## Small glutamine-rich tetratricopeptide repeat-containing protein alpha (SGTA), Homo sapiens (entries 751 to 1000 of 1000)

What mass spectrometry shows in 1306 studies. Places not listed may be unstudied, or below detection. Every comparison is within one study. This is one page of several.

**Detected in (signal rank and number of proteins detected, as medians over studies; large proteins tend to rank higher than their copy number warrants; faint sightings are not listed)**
  osteosarcoma cells; rank 4500 of 7100 (1 study)
  giant cell tumor of bone cells; rank 4700 of 7000 (1 study)
  thoracic aorta; rank 4700 of 6800 (1 study)
  N/TERT-1 keratinocytes; rank 4800 of 6900 (1 study)
  metastatic pancreatic ductal adenocarcinoma tumor; rank 4900 of 7000 (1 study)

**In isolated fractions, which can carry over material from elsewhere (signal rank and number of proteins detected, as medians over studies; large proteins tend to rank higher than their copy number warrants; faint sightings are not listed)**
  MCF-7 cells, culture medium; rank 99 of 580 (1 study)
  iPSC-derived motor neurons, synaptosomes; rank 300 of 3300 (1 study)
  P493-6 cells, membranes; rank 350 of 2700 (1 study)
  JEG-3 cells, extracellular vesicles; rank 270 of 1600 (1 study)
  fetal cortex cerebroids, cellular CHAPS-soluble fraction; rank 460 of 2700 (1 study)
  MDA-MB-231 cells, membranes; rank 620 of 4300 (1 study)
  HEK293T cells, gel filtration complex fractions; rank 370 of 1500 (1 study)
  16HBE14o- cells, extracellular vesicles; rank 320 of 1200 (1 study)
  HEK293 cells, cytosol; rank 560 of 3500 (1 study)
  MDA-MB-231 cells, cytosol; rank 660 of 4200 (1 study)
  retina, lysis buffer extract; rank 680 of 4400 (1 study)
  HCT116 cells, cytoplasm; rank 590 of 3200 (1 study)
  myotubes, culture medium; rank 520 of 2500 (1 study)
  HEK293 cells, soluble fraction; rank 700 of 4300 (1 study)
  neuroblastoma xenograft, plasma membrane; rank 710 of 4400 (1 study)
  fibroblasts, cytosol; rank 850 of 6100 (1 study)
  fibroblasts, cytosol (Homo sapiens with Murine respirovirus); rank 870 of 5900 (1 study)
  PANC-1 cells, culture medium; rank 610 of 2800 (1 study)
  retina, RIPA buffer extract; rank 770 of 4600 (1 study)
  lung cancer cell lines, culture medium; rank 760 of 4100 (1 study)
  LS1034 cells, culture medium; rank 890 of 5700 (1 study)
  MIA PaCa-2 cells, culture medium; rank 640 of 2600 (2 studies, 620 to 660)
  SW480 cells, culture medium; rank 930 of 5100 (1 study)
  pancreatic cancer cell lines, culture medium; rank 840 of 4100 (1 study)
  colorectal cancer cell lines, culture medium; rank 840 of 4100 (1 study)
  MIA PaCa-2 cells, soluble fraction; rank 590 of 2000 (1 study)
  HCT116 cells, culture medium; rank 670 of 2500 (1 study)
  NGP cells, plasma membrane; rank 1000 of 5500 (1 study)
  fetal cortex cerebroids, soluble ECM fraction; rank 730 of 2800 (1 study)
  BEAS-2B cells, cytoplasm; rank 860 of 3800 (1 study)
  HEK293 cells, culture medium; rank 720 of 2500 (1 study)
  HEK293T cells, extracellular vesicles; rank 970 of 4200 (1 study)
  hippocampus, lysis buffer extract; rank 990 of 4300 (1 study)
  HUVEC, culture medium; rank 850 of 3100 (1 study)
  iPSC-derived astrocytes, extracellular vesicles (Homo sapiens with JC polyomavirus); rank 940 of 3600 (1 study)
  MDA-MB-231 cells, culture medium; rank 870 of 3000 (1 study)
  cancer-associated fibroblasts, culture medium; rank 1100 of 4100 (1 study)
  HBEC34-KT cells, culture medium; rank 1200 of 5000 (1 study)
  iPSC-derived astrocytes, extracellular vesicles; rank 1000 of 3600 (1 study)
  spinal cord, synaptoneurosomes; rank 1300 of 5500 (1 study)
  engineered vascular tissue, soluble extract; rank 1600 of 8100 (1 study)
  Jurkat cells, extracellular vesicles; rank 1200 of 4600 (1 study)
  BLaER1 cells, chromatin; rank 1200 of 4800 (1 study)
  NBL-S cells, plasma membrane; rank 1400 of 4800 (1 study)
  cerebral cortex, synaptoneurosomes; rank 1400 of 5400 (1 study)
  IMR-90 cells, soluble fraction; rank 1700 of 7100 (1 study)
  LAPC-4 cells, extracellular vesicles; rank 1600 of 5600 (1 study)
  naive pluripotent stem cells, chromatin; rank 1600 of 5600 (1 study)
  HEK293F cells, cytoplasm; rank 1600 of 5700 (1 study)
  HEK293T cells, microsomes; rank 1900 of 6400 (1 study)
  angular gyrus, sarkosyl-insoluble fraction; rank 2100 of 7500 (1 study)

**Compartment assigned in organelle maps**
  cytosol; U2OS cells, NCI-H2009 cells, Flp-In 293 cells, SGBS adipocytes, SGBS preadipocytes, iNeurons, iPSC-CMs, CFBE41o- cells, A549 cells

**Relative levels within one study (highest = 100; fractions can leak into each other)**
  haematopoietic and lymphoid cancer cell lines 100, skin cancer cell lines 64, autonomic ganglia cancer cell lines 58, soft tissue cancer cell lines 56, down to upper aerodigestive tract cancer cell lines 30
  HCC1419 cells 100, CAL-51 cells 70, HCC38 cells 68, MDA-MB-157 cells 66, down to MCF7 cells 46
  cortical neurons 100, neural progenitor cells 52, induced pluripotent stem cells 33
  liver sinusoidal endothelial cells 100, hepatic stellate cells 41, Kupffer cells 10, hepatocytes 8
  RKO cells 100, HT-29 cells 65, induced pluripotent stem cells 58
  ECRF24 cells 100, ACHN cells 72, A-498 cells 66, Caki-1 cells 63, down to Caki-2 cells 50
  KG-1a cells 100, Mono-Mac-6 cells 85, PL-21 cells 81, KG-1 cells 78, down to SET-2 cells 34
  COR-L24 cells 100, TT cells 54, KYSE-270 cells 28, SU.86.86 cells 22
  Hep3B cells 100, SNU-387 cells 71, PH5CH hepatocytes 67, HLE cells 65, down to PLC/PRF/5 cells 13
  MIA PaCa-2 cells 100, Panc 10.05 cells 89, PANC-1 cells 89, SW1990 cells 85, down to HPAC cells 51
  PH5CM-LTb1 cells 100, PH5CH-LTm cells 100, Hep3B cells 95, SNU-387 cells 67, down to PLC/PRF/5 cells 12
  PANC-1 and stellate cell co-culture 100, PANC-1 cells 99, pancreatic stellate cells 48
  PANC-1 and stellate cell co-culture 100, PANC-1 cells 99
  SK-OV-3 cells 100, IGROV1 cells 65, A2780 cells 56, ES-2 cells 53, down to CaOV3 cells 39
  fractions of neural stem cells: cytosol 100, whole 90, nucleus 17
  fractions of MDA-MB-231 cells: blebbisomes 100, motile vesicles 69, large extracellular vesicles 67, small extracellular vesicles 41

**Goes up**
  primary B cells isolated from human peripheral blood and cultured; EBV infection (2 days) vs uninfected: 1.6× (n=3)
  primary B cells isolated from human peripheral blood and cultured; EBV infection (4 days) vs uninfected: 1.9× (n=3)
  primary B cells isolated from human peripheral blood and cultured; EBV infection (7 days) vs uninfected: 1.9× (n=3)
  primary B cells isolated from human peripheral blood and cultured; EBV infection (14 days) vs uninfected: 1.9× (n=3)
  primary B cells isolated from human peripheral blood and cultured; EBV infection (28 days) vs uninfected: 1.9× (n=3)
  chromatin fraction of human BLaER1 cells; 24 h after induction vs uninduced, both DMSO vehicle: 1.9× (n=3)
  circulating blood neutrophils from adult humans; ARDS survivors (3-6 months after admission) vs healthy controls: 1.5× (n=8)
  human Calu-3 cells; SARS-CoV-2 infection (24 h) vs mock: 1.7× (n=3)
  human cerebral organoids derived from stem cells; day 43 vs day 0 of differentiation: 1.4× (n=4)
  human cerebral organoids derived from stem cells; day 70 vs day 0 of differentiation: 1.7× (n=4)
  human cerebral organoids derived from stem cells; day 120 vs day 0 of differentiation: 1.8× (n=4)
  cortical neurons differentiated from human induced pluripotent stem cells vs neural progenitor cells differentiated from human induced pluripotent stem cells; neurons vs neural progenitor cells: 1.6× (n=6)
  10-week cortical organoids differentiated from human induced pluripotent stem cells vs human induced pluripotent stem cells (UCLiOO017-A-1 line); cortical organoids (IDMA medium) vs undifferentiated iPSCs: 2.5× (n=3)
  human neural stem cells differentiated in culture for 14 days vs human neural stem cells in culture; 14 days of differentiation (PBS) vs undifferentiated: 1.5× (n=3)
  human HCT116 cells with auxin-inducible degron-tagged UPF1; auxin-induced UPF1 depletion (24 h) vs DMSO: 1.6× (n=4)
  human HCT116 colorectal cancer cells; CSC-enriched spheroids in serum-free 3D culture vs adherent parental cells in serum-containing medium: 2.1× (n=3)
  urea-soluble insoluble fraction of human HEK293 cells transfected with huntingtin exon 1 constructs; Httex1 72Q vs Httex1 16Q: 440× (n=3)
  mitochondria isolated from human HEK293 cells; MG132 vs untreated, in wild type: 1.9× (n=3)
  mitochondria isolated from human HEK293 cells; GTPBP8 knockout vs wild type: 2.1× (n=3)
  human HEK293T cells; MARCHF6 knockout vs non-targeting control: 1.6× (n=3)
  immature hepatocytes (day 16 of differentiation) derived from human embryonic stem cells; HNF4A DNA-binding domain deletion vs wild type, at day 16: 1.6× (n=4)
  H9 human embryonic stem cells differentiating into induced neurons by NGN2 induction; day 8 vs day 0 of neuronal differentiation: 1.6× (n=2)
  H9 human embryonic stem cells differentiating into induced neurons by NGN2 induction; day 10 vs day 0 of neuronal differentiation: 1.6× (n=2)
  H9 human embryonic stem cells differentiating into induced neurons by NGN2 induction; day 12 vs day 0 of neuronal differentiation: 1.6× (n=2)
  human iPSC-derived NGN2-induced glial-free excitatory neurons (igNeurons) differentiated from iPSCs; 9 days of differentiation vs undifferentiated iPSCs: 1.8× (n=3)
  human iPSC-derived NGN2-induced glial-free excitatory neurons (igNeurons) differentiated from iPSCs; day 40 neurons vs undifferentiated iPSCs: 1.7× (n=3)
  human KOLF2.1J iPSCs differentiated into neurons in culture; day 10 of neuronal differentiation vs undifferentiated iPSCs: 1.9× (n=5)
  human KOLF2.1J iPSCs differentiated into neurons in culture; day 14 of neuronal differentiation vs undifferentiated iPSCs: 2.2× (n=5)
  human KOLF2.1J iPSCs differentiated into neurons in culture; day 21 of neuronal differentiation vs undifferentiated iPSCs: 2× (n=5)
  human KOLF2.1J iPSCs differentiated into neurons in culture; day 28 of neuronal differentiation vs undifferentiated iPSCs: 1.6× (n=5)
  human iPSC-derived (KOLF2.1J) neurons differentiated for 21 days; HSV-1 (MOI 0.1, 5 days) vs mock infection: 1.7× (n=3)
  human iPSC-derived (KOLF2.1J) neurons differentiated for 21 days; HSV-1 (MOI 1, 5 days) vs mock infection: 2.2× (n=3)
  human iPSC-derived (KOLF2.1J) neurons differentiated for 21 days; HSV-1 (MOI 5, 5 days) vs mock infection: 2× (n=3)
  human Ff-I01 iPSCs differentiated into hepatocyte-like cells in 2D culture; day 4 of differentiation vs day 0 iPSCs: 1.4× (n=2)
  lysosomes isolated by Lyso-IP from human K562 CRISPRi cells (total lysosomal extract); ATP6V1E1 knockdown vs non-targeting control: 1.4× (n=3)
  fresh-frozen tumour tissue from patients with liver or bile duct cancers; hepatocellular carcinoma vs intrahepatic cholangiocarcinoma on normal liver: 3.1× (n=6)
  early-stage non-small cell lung cancer tumours; large cell neuroendocrine carcinoma vs adenocarcinoma: 1.3× (n=10)
  mitochondria isolated from human MCF-7 cells; ruxolitinib vs untreated, both in hypoxia (1% O2): 1.7×
  neural progenitor cells differentiated from human induced pluripotent stem cells vs human induced pluripotent stem cells; neural progenitor cells vs pluripotent stem cells: 1.6× (n=6)
  3D neural stem cell spheroids derived from human SBAD2 iPSCs by neural induction vs human SBAD2 induced pluripotent stem cells; day 21 neural stem cells vs day 0 iPSCs: 1.7× (n=5)
  human induced pluripotent stem cell-derived retinal pigment epithelium monolayers; 48 h after enzymatic dissociation vs undissociated monolayer: 1.3× (n=3)
  right ventricular myocardium of human hearts; HFrEF without right ventricular dysfunction vs non-failing donor hearts: 1.6× (n=10)
  right ventricular myocardium of human hearts; HFrEF with right ventricular dysfunction vs non-failing donor hearts: 1.6× (n=10)
  in vitro differentiated human SGBS adipocytes; 10 µM TBBPS vs DMSO (8 days): 2× (n=4)
  human SKBR3 cells; 10-fold excess cysteine vs complete medium (24 h): 1.6× (n=3)
  chromatin fraction of human U2OS cells; H2O2 (60 min) vs untreated: 3.6× (n=4)
  human U-2 OS osteosarcoma cells; IFN-γ (24 h) vs untreated control at 24 h: 6.5× (n=3)
  tissue-engineered human veins; reconditioning with whole blood vs decellularized: 1.4× (n=15)

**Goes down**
  human 1BR3-hTERT immortalized fibroblasts; 6 Gy irradiation (48 h) vs untreated, in PBRM1 knockout cells: 1.3× (n=2)
  human A549 lung carcinoma cells (lysate); actinomycin D + nutlin-3a vs untreated: 2.7× (n=3)
  cerebral organoids (35-40 days in vitro) differentiated from human induced pluripotent stem cells; schizophrenia patient-derived vs healthy control-derived: 1.3× (n=8)
  human neocortex-derived neuroepithelial stem cell cultures; 60 days of differentiation vs undifferentiated stem cells: 1.8× (n=3)
  human neocortex-derived neuroepithelial stem cell cultures; 120 days of differentiation vs undifferentiated stem cells: 2.2× (n=2)
  microdissected parenchymal regions of pancreas from pancreatic ductal adenocarcinoma patients; neoplastic parenchyma vs histologically healthy acinar parenchyma: 1.7× (n=9)
  culture medium of human HaCaT keratinocytes; V8 protease (24 h) vs vehicle control: 2.5× (n=5)
  human induced pluripotent stem cells undergoing hepatogenic differentiation; day 12 of hepatogenic differentiation vs day 0 undifferentiated: 1.7× (n=4)
  human induced pluripotent stem cells undergoing hepatogenic differentiation; day 12 of HC3X differentiation vs day 0 undifferentiated: 2.5× (n=4)
  human induced pluripotent stem cells undergoing hepatogenic differentiation; day 20 of HC3X differentiation vs day 0 undifferentiated: 2.7× (n=4)
  human NGN3-inducible iPSC-derived neurons (NGN3m line) differentiated in culture; day 5 vs day 3 of doxycycline-induced NGN3 differentiation: 1.9× (n=3)
  human Ff-I01 iPSCs differentiated into hepatocyte-like cells in 2D culture; day 9 of differentiation vs day 0 iPSCs: 1.4× (n=3)
  human Ff-I01 iPSCs differentiated into hepatocyte-like cells in 2D culture; day 11 of differentiation vs day 0 iPSCs: 1.9× (n=3)
  human Ff-I01 iPSCs differentiated into hepatocyte-like cells in 2D culture; day 13 of differentiation vs day 0 iPSCs: 2.4× (n=3)
  human Ff-I01 iPSCs differentiated into hepatocyte-like cells in 2D culture; day 17 of differentiation vs day 0 iPSCs: 5× (n=2)
  human Ff-I01 iPSCs differentiated into hepatocyte-like cells in 2D culture; day 21 of differentiation vs day 0 iPSCs: 2.6× (n=3)
  human K562 cells with SNORD91A gene inactivated; PMA vs untreated, in SNORD91A-inactivated cells: 1.5× (n=4)
  immortalized human KM155C25 skeletal muscle satellite cells; differentiation day 3 (72 h) vs proliferating myoblasts (day -1): 1.4× (n=3)
  immortalized human KM155C25 skeletal muscle satellite cells; differentiation day 4 (96 h) vs proliferating myoblasts (day -1): 1.4× (n=3)
  surgically resected lung tissue from lung adenocarcinoma patients; lung adenocarcinoma vs matched adjacent normal lung: 2.3× (n=22)
  human MDA-MB-231 breast cancer cells; palbociclib (7 days) vs DMSO, in serum-containing medium: 1.6× (n=2)
  human MDA-MB-231 breast cancer cells; palbociclib (7 days) vs DMSO, serum-free medium for the last 24 h: 1.3× (n=3)
  CD14+ monocytes purified from human peripheral blood and cultured 4 h in RPMI with 5% FCS; LPS (100 ng/ml, 4 h) vs unstimulated: 2.3× (n=5)
  membrane proteins enriched by Triton X-114 phase separation from human P493-6 cells; 100 nM IMP1088 for 18 h vs DMSO: 2× (n=4)
  formalin-fixed paraffin-embedded pancreas tissue from people; acinar cell carcinoma vs normal: 1.8× (n=9)
  human ReNcell neural stem cells differentiated into neurons; day 18 vs day 0 of neuronal induction, 3D culture: 1.3× (n=2)
  human SH-SY5Y neuroblastoma cells; heterozygous USP7 knockout vs wild type, differentiated: 1.6× (n=3)
  human SH-SY5Y neuroblastoma cells; retinoic acid in 10% FBS for 6 days vs undifferentiated: 1.6× (n=3)
  human SH-SY5Y neuroblastoma cells; retinoic acid then retinoic acid plus TPA in 10% FBS for 6 days vs undifferentiated: 1.5× (n=3)

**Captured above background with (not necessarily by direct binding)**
  anti-FLAG pull-downs from human 293 cells transfected with FLAG-AK2 vs anti-FLAG pull-downs from human 293 cells transfected with empty vector; FLAG-AK2 pull-down vs empty vector pull-down, both SDA crosslinked in cells: 2.9× (n=3)
  streptavidin pull-downs of biotinylated proteins from human cells expressing TurboID constructs; TurboID-KCNK3 pull-down vs YFP or empty-vector control: quantified only in TurboID-KCNK3 (n=4)
  streptavidin pull-downs of probe-labeled proteins from HEK293 cell lysate; 10 µM P4:30 probe vs DMSO without probe: 5.2× (n=4, technical repeats)
  streptavidin pull-downs from human HEK293 cells; BirA*Flag-tLT330 pull-down vs BirA*Flag alone: 3.1× (n=3)
  anti-GFP pull-downs from human HEK293 cells; GFP-NRBP1 pull-down vs wild-type cells (no GFP), untreated: 2.4× (n=5, technical repeats)
  acyl-biotin exchange streptavidin pull-downs from human HEK293 cells; hydroxylamine-treated (S-palmitoylated protein enrichment) vs no hydroxylamine control: quantified only in hydroxylamine (n=4)
  antibody-guided proximity-labeling pull-downs from human HEK293T cells; anti-SSBP1 antibody vs control IgG: quantified only in SSBP1 antibody (n=3)
  anti-GFP pull-downs from human HEK293T cells transiently expressing GFP-fusion proteins; GFP-TRIB3 pull-down vs GFP alone: 10× (n=3)
  anti-ALFA pull-downs from human HEK293T CNX knockout cells; ALFA-calnexin pull-down vs empty vector pull-down: quantified only in ALFA-CNX (n=3)
  streptavidin pull-downs of biotinylated proteins from human HEK293T cells transiently expressing APEX2 fusion proteins; GPER1-APEX2 proximity labelling vs APEX2-NES control: 2.7× (n=3)
  streptavidin pull-downs of biotinylated proteins from human HEK293T cells transiently expressing APEX2 fusion proteins; GPER1-APEX2 with estradiol vs APEX2-NES control: 2.5× (n=3)
  anti-FLAG pull-downs from human HEK293T cells co-expressing FICD and PLD3; FICD-FLAG pull-down vs untagged FICD control: 2.2× (n=3)
  anti-myc pull-downs from human HEK293T cells; EMC1-myc (Bpa variants) pull-down vs empty vector control: 5× (n=4)
  anti-FLAG pull-downs from mitochondria of human HEK293T cells; TOMM22-FLAG pull-down vs empty vector pull-down, both after tBu-PhoX crosslinking: quantified only in TOMM22-FLAG crosslinked (n=5)
  streptavidin pull-downs of biotinylated proteins from SGTA-knockout human HepG2 cells expressing BioID2 fusions; wild-type SGTA-BioID2 vs Myc-BioID2: 2000× (n=3)
  streptavidin pull-downs of biotinylated proteins from SGTA-knockout human HepG2 cells expressing BioID2 fusions; substrate-binding mutant SGTA-BioID2 vs Myc-BioID2: 1600× (n=3)
  streptavidin pull-downs of biotinylated proteins from SGTA-knockout human HepG2 cells expressing BioID2 fusions; UBL+TPR mutant SGTA-BioID2 vs Myc-BioID2: 1500× (n=3)
  anti-HA pull-downs from human HepG2-NTCP cells transfected with empty vector or HA-tagged hepatitis B virus core protein; HBc-HA pull-down vs empty vector control pull-down: quantified only in HBc-HA (n=3)
  anti-FLAG pull-downs from human MDA-MB-231 cells; Flag-UBL3 pull-down vs Flag empty vector: quantified only in Flag-UBL3 (n=3)
  anti-FLAG pull-downs from human MDA-MB-231 cells; Flag-UBL3 pull-down vs Flag-UBL3 C113/114A mutant pull-down: quantified only in Flag-UBL3 (n=3)
  streptavidin pull-downs from human cells with doxycycline-induced NRAS Q61R expression after 14 days of senescence induction; 673A-MA probe pull-down vs DMSO no-probe control: 5.6× (n=4)
  GFP-trap pull-downs from human RPE1 WDR34-knockout cells stably expressing GFP-tagged proteins, after DSP cross-linking; GFP-WDR34 wild type pull-down vs GFP alone: 2× (n=3)
  GFP-Trap pull-downs from human RPE1 WDR34 knockout cells stably expressing GFP-tagged proteins; GFP-WDR34 wild type pull-down vs GFP alone: 2.1× (n=2)
  BioID proximity-labelled proteins from human T-REx HEK293 cells; NS2A BioID vs negative control: 7.6× (n=3)
  BioID proximity-labelled proteins from human T-REx HEK293 cells; NS4A BioID vs negative control: 7.9× (n=4)
  APEX2 proximity-labelling streptavidin pull-downs from human U2OS Flp-In T-REx cells expressing mitochondria-anchored FRB-FIS1; APEX2-ULK1-K46I vs APEX2 alone, both tethered to mitochondria: 3.3× (n=3)

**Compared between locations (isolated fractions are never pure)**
  extracellular vesicles isolated by density gradient from postmortem brain tissue of individuals with Alzheimer's disease; density fraction 4 (endo-lysosomal-enriched EVs) vs fraction 1 (plasma membrane-enriched EVs): 1.6× higher (n=8)
  Homo sapiens culture medium; CAF secretome vs colorectal cancer cell secretome: 1.3× lower (n=9)
  Homo sapiens CD4+ T cells; nucleus vs cytosol, resting cells: 6.1× lower (n=3)
  Homo sapiens CD4+ T cells; membrane/organelle fraction vs cytosol, resting cells: 2.7× lower (n=3)
  cortical brain tissue of healthy adult humans; isolated cerebral vessels vs bulk cortical tissue: 5.3× lower (n=4)
  Homo sapiens cultured cells; nucleus vs cytoplasm in mock-infected cells: 18× lower (n=4)
  conditioned medium of human DiFi colorectal cancer cells; supermeres vs extracellular vesicle pellet, 2D culture: 6.5× higher (n=3)
  Homo sapiens; foreskin fibroblasts vs HS980 embryonic stem cells: 1.3× lower (n=3)
  Homo sapiens foreskin fibroblasts; nuclear vs cytoplasmic fraction, mock-infected: 8.4× lower (n=3)
  Homo sapiens; HCT116 vs HCT15 cells, both with BSA vehicle: 1.5× higher (n=6)
  Homo sapiens HEK293F cells; nuclear fraction vs cytoplasmic fraction: 5× lower (n=4)
  human HEK293T cells expressing cleavable epitope-tagged REEP5; microsomes vs cell lysate: 1.5× lower (n=3)
  human HEK293T cells expressing cleavable epitope-tagged SEC61b; microsomes vs cell lysate: 1.4× higher (n=3)
  Homo sapiens; hepatic stellate cells vs hepatocytes: 5.4× higher (n=3)
  Homo sapiens; HepG2 cells vs PH5CH hepatocytes: 2.3× lower (n=3)
  Homo sapiens; liver sinusoidal endothelial cells vs hepatocytes: 13× higher (n=3)
  Homo sapiens; MCF-7 vs HEK293 cells: 2.4× lower (n=3)
  extracellular vesicles from human MDA-MB-231 breast cancer cells; MoVes vs small EVs: 1.7× higher (n=3)
  human neural stem cells; nucleus vs whole cell input: 4.7× lower (n=4)
  human neural stem cells; nucleus vs cytosol: 5.6× lower (n=4)
  Homo sapiens; hSYN1::dTomato+ neurons vs SOX2::EGFP+ progenitors at day 60: 1.3× higher (n=3)
  Homo sapiens; RKO cells vs iPSCs: 1.7× higher (n=3)

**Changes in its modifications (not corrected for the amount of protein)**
  K183 acetylation (O43765): human HAP1 cells; MS-275 (3 µM, 24 h) vs untreated: 1.9× higher (n=3)
  K184 ubiquitination (GlyGly-Lys) (O43765): human A549-ACE2 cells; SARS-CoV-2 infection (24 h) vs mock: 3× higher (n=4)
  S297 phosphorylation (O43765): human RPE-1 retinal pigment epithelial cells; kinase-dead DYRK1A(K188R)-SFB vs wild-type DYRK1A-SFB overexpression: 2.3× lower (n=4)
  S301 phosphorylation (O43765): human foreskin fibroblast HFF-1 cells; monkeypox virus infection (12 h) vs mock: 1.8× higher (n=5)
  S301 phosphorylation (O43765): human foreskin fibroblast HFF-1 cells; monkeypox virus infection (24 h) vs mock: 2.8× higher (n=5)
  S301 phosphorylation (O43765): human RPE-1 retinal pigment epithelial cells; DYRK1A(WT)-SFB overexpression vs parental: 1.7× lower (n=4)
  S301 phosphorylation (O43765): human RPE-1 retinal pigment epithelial cells; kinase-dead DYRK1A(K188R)-SFB vs wild-type DYRK1A-SFB overexpression: 2× higher (n=4)
  S305 phosphorylation (O43765): human BL-2 Burkitt lymphoma cells; 30 min anti-IgM stimulation vs unstimulated, both with DMSO solvent: 1.6× higher (n=2)
  S305 phosphorylation (O43765): human D425 medulloblastoma cells; bFGF (50 ng/ml, 5 min) vs PBS, both with DMSO pretreatment: 1.5× higher (n=3)
  S305 phosphorylation (O43765): human D425 medulloblastoma cells; bFGF (50 ng/ml, 5 min) vs PBS, both with Prostetin pretreatment: 1.5× higher (n=3)
  S305 phosphorylation (O43765): human HaCaT cells; 10% serum (10 min) vs untreated: 180× higher (n=4)
  S305 phosphorylation (O43765): human HEK293 cells; 14H SGK inhibitor vs DMSO, both with IGF1: 2.5× higher (n=3)
  S305 phosphorylation (O43765): human HMEC-1 microvascular endothelial cells; calcium ionophore-derived EVs (30 min) vs PBS: 2.1× higher (n=3)
  S305 phosphorylation (O43765): human OVCAR5 ovarian cancer cells; cisplatin for 24 h vs untreated, V5-CT45 cells: 3.9× higher (n=4)
  S305 phosphorylation (O43765): human OVCAR-8 ovarian cancer cells; brigatinib (2.5 µM, 24 h) vs untreated: 6.6× lower (n=3)
  S305 phosphorylation (O43765): human RPE-1 retinal pigment epithelial cells; DYRK1A(WT)-SFB overexpression vs parental: 1.5× higher (n=4)
  S305 phosphorylation (O43765): human SH-SY5Y neuroblastoma cells stably expressing TrkB; BDNF for 45 min vs unstimulated: 2.4× higher (n=3)
  S305 phosphorylation (O43765): human SH-SY5Y neuroblastoma cells stably expressing TrkB; trametinib pretreatment vs no inhibitor, both stimulated with BDNF for 45 min: 2.6× lower (n=3)
  S305 phosphorylation (O43765): human SH-SY5Y neuroblastoma cells stably expressing TrkB; trametinib plus gefitinib pretreatment vs no inhibitor, both stimulated with BDNF for 45 min: 2.7× lower (n=3)
  S305 phosphorylation (O43765): human skin-derived mast cells cultured from skin; SCF (8 min) vs untreated: 5.9× higher (n=3)
  S305 phosphorylation (O43765): human T24 bladder cancer cells; hypoxia and glucose deprivation vs normoxia and glucose-replete: 6× lower (n=3)
  S307 phosphorylation (O43765): human BL-2 Burkitt lymphoma cells; 30 min anti-IgM stimulation vs unstimulated, both with DMSO solvent: 1.7× higher (n=2)
  S77 phosphorylation (O43765): human cardiac myocytes (HCM) in culture; 10% serum (10 min) vs untreated: 2.4× higher (n=4)
  S77 phosphorylation (O43765): human NCI-H358 lung cancer cells; MRTX1257 (24 h) vs DMSO: 1.4× lower (n=4)
  S77 phosphorylation (O43765): human PANC-1 pancreatic carcinoma cells; vvDD-IL2 vaccinia virus infection vs mock: 1.4× lower (n=4)
  S77 phosphorylation (O43765): human retinal pigment epithelial cells; USP7 inhibitor (2 h) vs untreated: 1.3× higher (n=3)
  S77 phosphorylation (O43765): differentiated human SGBS adipocytes at day 12 vs human SGBS preadipocytes; differentiated adipocytes (solvent) vs preadipocytes: 2.2× lower (n=4)
  S77 phosphorylation (O43765): human SW-480 colorectal adenocarcinoma cells; LB-100 (4 µM, 12 h) vs untreated: 2× higher (n=4)
  S84 phosphorylation (O43765): human RPE1 epithelial cells; DYRK1B-SFB overexpression (doxycycline, 36 h) vs DYRK1B control line: 2.2× higher (n=2)
  T303 phosphorylation (O43765): human BL-2 Burkitt lymphoma cells; 30 min anti-IgM stimulation vs unstimulated, both with DMSO solvent: 1.5× higher (n=2)
  T303 phosphorylation (O43765): human NCI-H358 lung cancer cells; MRTX1257 (24 h) vs DMSO: 1.8× higher (n=4)
  T303 phosphorylation (O43765): human HaCaT cells; 10% serum (10 min) vs untreated: 39× lower (n=4)
  T303 phosphorylation (O43765): human MIA PaCa-2 pancreatic cancer cells; MRTX1257 (24 h) vs DMSO: 1.6× higher (n=4)
  T303 phosphorylation (O43765): human OVCAR5 ovarian cancer cells; cisplatin for 24 h vs untreated, V5-CT45 cells: 3.1× higher (n=4)
  T303 phosphorylation (O43765): human RPE1 epithelial cells; DYRK1B-SFB overexpression (doxycycline, 36 h) vs DYRK1B control line: 2.5× higher (n=2)
  T303 phosphorylation (O43765): human RPE-1 retinal pigment epithelial cells; DYRK1A(WT)-SFB overexpression vs parental: 3.9× higher (n=4)
  T303 phosphorylation (O43765): human RPE-1 retinal pigment epithelial cells; kinase-dead DYRK1A(K188R)-SFB vs wild-type DYRK1A-SFB overexpression: 5.6× lower (n=4)
  T303 phosphorylation (O43765): human pluripotent stem cells differentiating into cerebral organoids; 4 days vs 0 min of differentiation: 1.5× higher (n=4)
  T303 phosphorylation (O43765): human pluripotent stem cells differentiating into cerebral organoids; 8 days vs 0 min of differentiation: 1.7× higher (n=4)
  T303 phosphorylation (O43765): human SW837 colorectal cancer cells; MRTX1257 (24 h) vs DMSO: 1.3× higher (n=4)
  T81 phosphorylation (O43765): human 5637 bladder cancer cells; hypoxia and glucose deprivation vs normoxia and glucose-replete: 3.2× higher (n=3)
  T81 phosphorylation (O43765): human cardiac myocytes (HCM) in culture; 10% serum (10 min) vs untreated: 1.5× higher (n=4)
  T81 phosphorylation (O43765): left ventricle myocardium of adult humans; advanced heart failure vs non-failing control: 1.6× higher (n=8)
  T81 phosphorylation (O43765): human MM.1S multiple myeloma cells; z-VAD-FMK added to carfilzomib vs carfilzomib alone: 3.1× lower (n=3)
  T81 phosphorylation (O43765): human retinal pigment epithelial cells; USP7 inhibitor (4 h) vs untreated: 1.3× lower (n=2)
  T81 phosphorylation (O43765): human retinal pigment epithelial cells; okadaic acid vs untreated: 1.4× lower (n=3)
  T81 phosphorylation (O43765): human RPE-1 retinal pigment epithelial cells; DYRK1A(WT)-SFB overexpression vs parental: 1.5× higher (n=4)
  T81 phosphorylation (O43765): human RPE-1 retinal pigment epithelial cells; kinase-dead DYRK1A(K188R)-SFB vs wild-type DYRK1A-SFB overexpression: 1.6× lower (n=4)
  T81 phosphorylation (O43765): differentiated human SGBS adipocytes at day 12 vs human SGBS preadipocytes; differentiated adipocytes (solvent) vs preadipocytes: 1.7× lower (n=4)
  Y127 phosphotyrosine (O43765): human TMD8 lymphoma cells expressing BTK; BTK L528W vs wild-type BTK, both DMSO-treated: 1.5× lower (n=2)
  Y127 phosphotyrosine (O43765): human TMD8 lymphoma cells expressing BTK; pirtobrutinib vs DMSO in wild-type BTK cells: 2.3× lower (n=2)
  Y127 phosphotyrosine (O43765): human TMD8 lymphoma cells expressing BTK; pirtobrutinib vs DMSO in BTK L528W cells: 2× lower (n=3)